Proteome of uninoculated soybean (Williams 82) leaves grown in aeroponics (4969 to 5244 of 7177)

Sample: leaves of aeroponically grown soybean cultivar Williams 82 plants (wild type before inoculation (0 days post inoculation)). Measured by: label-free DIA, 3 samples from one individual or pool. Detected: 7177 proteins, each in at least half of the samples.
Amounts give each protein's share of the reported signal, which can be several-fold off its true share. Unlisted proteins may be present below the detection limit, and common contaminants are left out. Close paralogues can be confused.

LOC100805178 (FAS1 domain-containing protein)	17 ppm
LOC100779706 (RNA helicase)	17 ppm
I1JR78 (CTLH domain-containing protein)	17 ppm
GLYMA_02G100800 (Peptidase A1 domain-containing protein)	17 ppm
LOC100788547 (RWD domain-containing protein)	17 ppm
LOC100787756 (SIS domain-containing protein)	17 ppm
GLYMA_10G250200 (Alpha/beta hydrolase fold-3 domain-containing protein)	17 ppm
I1KZH6 (non-specific serine/threonine protein kinase)	17 ppm
GLYMA_19G231900 (AB hydrolase-1 domain-containing protein)	17 ppm
A0A0R0FWK1 (ATP-dependent helicase BRM)	17 ppm
A0A0R0GJG2 (Glycosyltransferase)	17 ppm
LOC100806574 (Pectate lyase superfamily protein domain-containing protein)	17 ppm
RAR1-2 (Cysteine and histidine-rich domain-containing protein RAR1)	17 ppm
GLYMA_11G029500 (Deoxyribodipyrimidine photo-lyase)	17 ppm
GLYMA_10G243600 (NADP-dependent oxidoreductase domain-containing protein)	17 ppm
LOC100806017 (Importin N-terminal domain-containing protein)	17 ppm
A0A0R0FHI8 (AB hydrolase-1 domain-containing protein)	17 ppm
LOC100790904 (STI1 domain-containing protein)	17 ppm
LOC100819389 (Uncharacterized protein)	17 ppm
LOC100785795 (Altered inheritance of mitochondria protein 32)	17 ppm
GLYMA_06G234100 (Uncharacterized protein)	17 ppm
LOC100793091 (Pyruvate dehydrogenase E1 component subunit alpha)	17 ppm
LOC100499812 (Uncharacterized protein)	17 ppm
LOC100809869 (Rab-GAP TBC domain-containing protein)	17 ppm
GSTIR (TIR-NBS-LRR type disease resistance protein)	17 ppm
LOC100788565 (RanBD1 domain-containing protein)	17 ppm
CYP82A2 (Cytochrome P450 82A2)	17 ppm
LOC100778086 (Glycosyltransferase)	17 ppm
LOC100792629 (Beta-galactosidase)	17 ppm
LOC100818770 (Uncharacterized protein)	17 ppm
LOC100783362 (RRM domain-containing protein)	17 ppm
LOC100819513 (glutamate synthase (NADH))	17 ppm
LOC100811827 (DUF1279 domain-containing protein)	17 ppm
K7KPG2 (Adenylyl-sulfate kinase)	17 ppm
LOC100780515 (RNA helicase)	17 ppm
LOC100787614 (Trafficking protein particle complex subunit 13)	17 ppm
LOC100791502 (Flavonoid 3'-monooxygenase)	17 ppm
LOC100781710 (phosphoenolpyruvate carboxykinase (ATP))	17 ppm
GLYMA_09G208900 (Rx N-terminal domain-containing protein)	17 ppm
I1LWJ6 (ABC transporter B family member 19)	17 ppm
GLYMA_04G233700 (Importin N-terminal domain-containing protein)	17 ppm
K7N361 (Lipase)	17 ppm
LOC100784306 (ATP-dependent RNA helicase)	17 ppm
I1JP07 (K Homology domain-containing protein)	17 ppm
LOC100801477 (AAA+ ATPase domain-containing protein)	17 ppm
GLYMA_06G038000 (Alpha/beta hydrolase fold-3 domain-containing protein)	17 ppm
GLYMA_16G166600 (Uncharacterized protein)	17 ppm
LOC100790412 (ABC transporter domain-containing protein)	17 ppm
I1K013 (Uncharacterized protein)	17 ppm
LOC100794049 (Carbohydrate-binding-like fold protein)	17 ppm
A0A0R4J5S0 (PPIase cyclophilin-type domain-containing protein)	17 ppm
LOC100793808 (Subtilisin-like protease)	17 ppm
GLYMA_17G222800 (3-hydroxyisobutyryl-CoA hydrolase)	17 ppm
LOC100803121 (Uncharacterized protein)	17 ppm
GLYMA_U033300 (E3 UFM1-protein ligase 1 homolog)	17 ppm
A0A0R0KPQ7 (Exportin-4)	17 ppm
I1JRL0 (5'-3' exoribonuclease)	17 ppm
LOC100811634 (Peroxidase)	17 ppm
I1KXK6 (Splicing factor subunit)	17 ppm
LOC100809203 (SRP54-type proteins GTP-binding domain-containing protein)	17 ppm
A0A0R0L4I6 (Rhamnogalacturonan endolyase)	17 ppm
LOC100796732 (Aminotransferase class V domain-containing protein)	17 ppm
A0A0R0HTA4 (non-specific serine/threonine protein kinase)	17 ppm
LOC100804883 (DCD domain-containing protein)	17 ppm
LOC100794335 (Uncharacterized protein)	17 ppm
GST3 (Glutathione S-transferase 3)	17 ppm
LOC100783162 (Cellulose synthase)	17 ppm
GLYMA_19G226600 (Pyrrolidone-carboxylate peptidase)	17 ppm
LOC100782786 (Vacuolar protein sorting-associated protein 45 homolog)	17 ppm
LOC100791511 (Peptidase A1 domain-containing protein)	17 ppm
LOC100803204 (aspartate kinase)	17 ppm
I1MZW4 (Ubiquitin-like domain-containing protein)	17 ppm
LOC100779791 (T-complex protein 1 subunit eta)	17 ppm
LOC100800457 (DNA damage-binding protein 1)	17 ppm
LOC100797694 (Pentacotripeptide-repeat region of PRORP domain-containing protein)	17 ppm
LOC100802599 (Large ribosomal subunit protein bL25 beta domain-containing protein)	17 ppm
C6TGL4 (Secretory carrier-associated membrane protein)	17 ppm
LOC100818192 (Serine aminopeptidase S33 domain-containing protein)	17 ppm
LOC100775518 (non-specific serine/threonine protein kinase)	17 ppm
A0A0R0FIU7 (ABC transporter B family member 13)	17 ppm
LOC100790126 (Protein kinase domain-containing protein)	17 ppm
LOC100817413 (THO complex subunit 2)	17 ppm
LOC100811898 (FAD-binding PCMH-type domain-containing protein)	17 ppm
LOC100805404 (Phospholipase A-2-activating protein)	17 ppm
LOC100796613 (Oligopeptide transporter 3)	17 ppm
LOC100306069 (Glutaredoxin-like protein)	17 ppm
LOC100499936 (Transcriptional coactivator p15 (PC4) C-terminal domain-containing protein)	17 ppm
LOC100790030 (Glabrous enhancer-binding protein-like DBD domain-containing protein)	17 ppm
LOC100782093 (FAD-binding PCMH-type domain-containing protein)	17 ppm
LOC100305551 (Phytocyanin domain-containing protein)	17 ppm
LOC100527714 (EKC/KEOPS complex subunit TPRKB)	17 ppm
LOC100137073 (Pyruvate orthophosphate dikinase regulatory protein)	17 ppm
LOC100783738 (NADPH:adrenodoxin oxidoreductase, mitochondrial)	17 ppm
LOC100786464 (Delta(3)-Delta(2)-enoyl-CoA isomerase)	17 ppm
K7KHC2 (Probable alanine--tRNA ligase, chloroplastic)	17 ppm
LOC100807083 (Glucosidase 2 subunit beta)	17 ppm
GLYMA_05G141900 (Ornithine aminotransferase)	17 ppm
A0A0R0HYW7 (WW domain-containing protein)	17 ppm, seen in 2 of 3
GLYMA_11G145600 (Uncharacterized protein)	17 ppm, seen in 2 of 3
LOC100784356 (Uncharacterized protein)	17 ppm
LOC100789257 (acetate--CoA ligase)	17 ppm
LOC114574126 (PHP)	17 ppm
LOC100809769 (SKP1-like protein)	17 ppm
LOC100782619 (TRAPP II complex TRAPPC10 C-terminal domain-containing protein)	17 ppm
I1L2G7 (BRISC and BRCA1-A complex member 2)	17 ppm
GLYMA_07G115400 (Patatin)	17 ppm
I1LX67 (protein-serine/threonine phosphatase)	17 ppm
I1MWG7 (C2H2-type domain-containing protein)	17 ppm
LOC100818363 (K Homology domain-containing protein)	17 ppm
A0A0R0FJ88 (5'-nucleotidase)	17 ppm
GLYMA_15G073900 (2-carboxy-D-arabinitol-1-phosphatase)	17 ppm
LOC100786604 (Uncharacterized protein)	17 ppm
LOC100790130 (Protein farnesyltransferase/geranylgeranyltransferase type-1 subunit alpha)	17 ppm
I1JK15 (HTH myb-type domain-containing protein)	17 ppm
LOC100818518 (Branchpoint-bridging protein)	17 ppm
LOC100804747 (Lipid-binding serum glycoprotein C-terminal domain-containing protein)	17 ppm
GLYMA_01G159000 (Rab escort protein 1)	17 ppm
LOC100783085 (Uncharacterized protein)	17 ppm
I1LG41 (Protein phosphatase methylesterase 1)	17 ppm
GLYMA_01G118300 (Leucine-rich repeat-containing N-terminal plant-type domain-containing protein)	17 ppm
A0A0R0H4C6 (SPARK domain-containing protein)	17 ppm
LOC100808084 (RRM domain-containing protein)	17 ppm
CYP56 (Peptidyl-prolyl cis-trans isomerase)	17 ppm
LOC100816887 (ER membrane protein complex subunit 3)	17 ppm
LOC100788184 (Acyl-CoA dehydrogenase IBR3)	17 ppm
LOC100804602 (C2 domain-containing protein)	17 ppm
LOC100305550 (Ribosomal protein)	17 ppm
LOC100786381 (Uncharacterized protein)	17 ppm
LOC100789911 (Lipoyl synthase, mitochondrial)	17 ppm, seen in 2 of 3
LOC100778176 (N-acetyltransferase domain-containing protein)	17 ppm
LOC100780000 (Uncharacterized protein)	16 ppm
LOC100809212 (Tubulin-tyrosine ligase)	16 ppm
I1JN39 (protein-tyrosine-phosphatase)	16 ppm
LOC100809198 (ENTH domain-containing protein)	16 ppm
LOC100813344 (Alpha-glucosidase)	16 ppm
I1JTW0 (NADH:ubiquinone oxidoreductase-like 20kDa subunit domain-containing protein)	16 ppm
LOC100789839 (RRM domain-containing protein)	16 ppm
LOC100814903 (NB-ARC domain-containing protein)	16 ppm
LOC100776984 (Pyruvate kinase)	16 ppm
LOC100778615 (Fungal lipase-like domain-containing protein)	16 ppm
LOC100809060 (S1 motif domain-containing protein)	16 ppm
LOC100500420 (HTH cro/C1-type domain-containing protein)	16 ppm
K7LJS6 (SWIM-type domain-containing protein)	16 ppm, seen in 2 of 3
IF7GT5 (Glycosyltransferase)	16 ppm
GLYMA_13G259300 (Splicing factor YJU2)	16 ppm
GLYMA_14G030400 (4-hydroxyphenylpyruvate dioxygenase)	16 ppm
LOC100776303 (HECT-type E3 ubiquitin transferase)	16 ppm
LOC100802086 (Nudix hydrolase domain-containing protein)	16 ppm
LOC100794975 (Uncharacterized protein)	16 ppm
LOC100803269 (Serine/threonine-protein phosphatase 4 regulatory subunit 2)	16 ppm
A0A0R0I760 (C2 domain-containing protein)	16 ppm
LOC100807128 (Beta-glucosidase)	16 ppm
A0A0R0F1M5 (Leucine-rich repeat-containing N-terminal plant-type domain-containing protein)	16 ppm
LOC100790138 (RRM domain-containing protein)	16 ppm
LOC100786835 (DM2 domain-containing protein)	16 ppm
LOC100776048 (Serine/threonine-protein phosphatase)	16 ppm
LOC100793119 (C2 NT-type domain-containing protein)	16 ppm
I1KK11 (Pre-mRNA-splicing factor SLU7)	16 ppm
LOC100793073 (Pep3/Vps18/deep orange beta-propeller domain-containing protein)	16 ppm
LOC100816273 (Uncharacterized protein)	16 ppm
K7MM61 (BAT2 N-terminal domain-containing protein)	16 ppm
LOC100818728 (chitinase)	16 ppm
I1L5G8 (GLTSCR protein conserved domain-containing protein)	16 ppm
LOC100818723 (AB hydrolase-1 domain-containing protein)	16 ppm
LOC100305543 (PITH domain-containing protein)	16 ppm
LOC100807487 (Malonyl-CoA decarboxylase C-terminal domain-containing protein)	16 ppm
C6TC09 (J domain-containing protein)	16 ppm
LOC100810923 (Monocopper oxidase-like protein SKS1)	16 ppm
I1JIU4 (Water stress and hypersensitive response domain-containing protein)	16 ppm
GLYMA_05G070300 (Uncharacterized protein)	16 ppm
LOC100798241 (Uncharacterized protein)	16 ppm, seen in 2 of 3
LOC100803551 (Protein kinase domain-containing protein)	16 ppm
LOC100778506 (Aconitate hydratase)	16 ppm
C6TKC3 (Mediator of RNA polymerase II transcription subunit 7)	16 ppm, seen in 2 of 3
LOC100798727 (Endoplasmic reticulum transmembrane protein)	16 ppm
LOC100784332 (Citrate synthase)	16 ppm
LOC100804069 (Pentacotripeptide-repeat region of PRORP domain-containing protein)	16 ppm
LOC100783163 (Polyadenylate-binding protein)	16 ppm
LOC100789772 (O-fucosyltransferase family protein)	16 ppm
LOC100794892 (MOSC domain-containing protein)	16 ppm
LOC100802743 (Caleosin)	16 ppm
LOC100819650 (Cullin family profile domain-containing protein)	16 ppm
LOC100801986 (DUF3143 domain-containing protein)	16 ppm
LOC100777433 (K Homology domain-containing protein)	16 ppm
LOC100808736 (Methionine gamma lyase 1)	16 ppm
A0A0R0FCE0 (Conserved oligomeric Golgi complex subunit 2)	16 ppm
A0A0R0H145 (Major facilitator superfamily (MFS) profile domain-containing protein)	16 ppm
I1N4A0 (Inositol hexakisphosphate and diphosphoinositol-pentakisphosphate kinase)	16 ppm
LOC100776393 (Methyltransferase type 11 domain-containing protein)	16 ppm
LOC100788737 (Uncharacterized protein)	16 ppm
A0A0R0IC68 (Transmembrane protein)	16 ppm
LOC100819892 (Vacuolar import/degradation Vid27 C-terminal domain-containing protein)	16 ppm
LOC100784029 (Thioredoxin domain-containing protein)	16 ppm
A0A0R0FCX5 (Anaphase-promoting complex subunit 4 WD40 domain-containing protein)	16 ppm
A0A0R0F8V6 (Sialidase domain-containing protein)	16 ppm
I1JJJ6 (Protein TIC 20)	16 ppm
GLYMA_01G170300 (Thioredoxin domain-containing protein)	16 ppm
LOC100777690 (pyruvate decarboxylase)	16 ppm
LOC100809090 (C3H1-type domain-containing protein)	16 ppm
LOC100801045 (Dienelactone hydrolase domain-containing protein)	16 ppm
I1L7J1 (HR-like lesion-inducer)	16 ppm
LOC100795939 (GRIP domain-containing protein)	16 ppm
LOC100797080 (Anthocyanin acyltransferase)	16 ppm
LOC100785718 (Malic enzyme)	16 ppm
LOC100776754 (CBS domain-containing protein)	16 ppm
LOC100808947 (Uncharacterized protein)	16 ppm
A0A0R0GWS4 (Conserved oligomeric Golgi complex subunit 3)	16 ppm
A0A0R0ELA7 (Pre-mRNA-processing protein 40A)	16 ppm
ADH1 (Arogenate dehydrogenase 1)	16 ppm
GLYMA_12G032500 (HECT-type E3 ubiquitin transferase)	16 ppm
LOC100306112 (Sm domain-containing protein)	16 ppm
LOC100813457 (Alkaline/neutral invertase)	16 ppm
LOC100799136 (D-isomer specific 2-hydroxyacid dehydrogenase NAD-binding domain-containing protein)	16 ppm
LOC100818894 (AB hydrolase-1 domain-containing protein)	16 ppm, seen in 2 of 3
LOC100807657 (Hyaluronan/mRNA-binding protein domain-containing protein)	16 ppm
LOC100792158 (DNA/RNA-binding protein Alba-like domain-containing protein)	16 ppm
LOC100797782 (GDP-mannose 4,6-dehydratase)	16 ppm
LOC100789031 (non-specific serine/threonine protein kinase)	16 ppm
K7MB15 (GBF-interacting protein 1 N-terminal domain-containing protein)	16 ppm
LOC100801104 (Peptidase metallopeptidase domain-containing protein)	16 ppm, seen in 2 of 3
A0A0R0JKE3 (CR-type domain-containing protein)	16 ppm
GmChl (Chlorophyllase 2)	16 ppm
LOC100778374 (PRA1 family protein)	16 ppm
A0A0R0EUD8 (Uncharacterized protein)	16 ppm
GLYMA_11G152400 (NAD(P)H dehydrogenase (quinone))	16 ppm
C6T9V4 (CTLH domain-containing protein)	16 ppm
LOC100780811 (Acyl-coenzyme A oxidase)	16 ppm
LOC100790693 (Thioesterase domain-containing protein)	16 ppm
GLYMA_15G140000 (Phytochrome B-2)	16 ppm
GLYMA_01G012300 (MIP18 family-like domain-containing protein)	16 ppm
LOC100811473 (1,3-beta-glucan synthase)	16 ppm
LOC100779446 (Nucleolar protein 56)	16 ppm
GLYMA_15G263100 (Inosine-5'-monophosphate dehydrogenase)	16 ppm
A0A0R0FIH7 (Hflx-type G domain-containing protein)	16 ppm
GLYMA_13G361600 (AAA+ ATPase domain-containing protein)	16 ppm
LOC100820121 (Calcium-transporting ATPase)	16 ppm
A0A0R0F6G8 (Glutathione transferase)	16 ppm
RIN4a (RIN4a protein)	16 ppm
A0A0R0GLR3 (3-oxoacyl-[acyl-carrier-protein] synthase)	16 ppm
LOC100807900 (Geranylgeranyl transferase type-2 subunit alpha)	16 ppm
A0A0R0IGV3 (glucan endo-1,3-beta-D-glucosidase)	16 ppm
GLYMA_10G258500 (40S ribosomal protein S29)	16 ppm
LOC100813312 (Uncharacterized protein)	16 ppm
GLYMA_18G049100 (Bis(5'-adenosyl)-triphosphatase)	16 ppm
LOC100791095 (Chorismate mutase)	16 ppm
A0A0R0F4T8 (NB-ARC domain-containing protein)	16 ppm
LOC100816418 (Coenzyme Q-binding protein COQ10 START domain-containing protein)	16 ppm
G6PDH8 (Glucose-6-phosphate 1-dehydrogenase)	16 ppm
GLYMA_15G108700 (Thioredoxin domain-containing protein)	16 ppm
LOC100805851 (Protein FLX-like 1)	16 ppm
LOC100789360 (Beta-glucosidase)	16 ppm
EU4 (Urease)	16 ppm
GLYMA_20G054800 (USP domain-containing protein)	16 ppm
C6TNG0 (Histone H2A/H2B/H3 domain-containing protein)	16 ppm
LOC100800250 (DUF1517 domain-containing protein)	16 ppm
LOC100802698 (cyclin-dependent kinase)	16 ppm
GLYMA_03G004800 (Uncharacterized protein)	16 ppm
LOC100170733 (alanine--glyoxylate transaminase)	16 ppm
LOC100799074 (C2 domain-containing protein)	16 ppm
LOC100810976 (CBS domain-containing protein)	16 ppm
LOC100776472 (Uncharacterized protein)	15 ppm
A0A0R0JC25 (Serine carboxypeptidase-like 19)	15 ppm
GLYMA_12G222900 (Beta-glucosidase)	15 ppm
LOC100816446 (Serine/threonine-protein kinase TOR)	15 ppm
GLYMA_05G098800 (HMA domain-containing protein)	15 ppm
LOC100797752 (Uncharacterized protein)	15 ppm
LOC100782549 (Peroxidase)	15 ppm
GLYMA_15G156500 (SET domain-containing protein)	15 ppm
LOC100170736 ((S)-2-hydroxy-acid oxidase)	15 ppm
LOC100777747 (VHS domain-containing protein)	15 ppm
LOC100808375 (mannose-1-phosphate guanylyltransferase)	15 ppm
LOC100808667 (Selenoprotein F)	15 ppm
GLYMA_03G242900 (Superoxide dismutase)	15 ppm
GLYMA_05G203800 (CAP-Gly domain-containing protein)	15 ppm
LOC100804432 (Vacuolar protein sorting-associated protein 54 C-terminal domain-containing protein)	15 ppm
I1KU09 (B-like cyclin)	15 ppm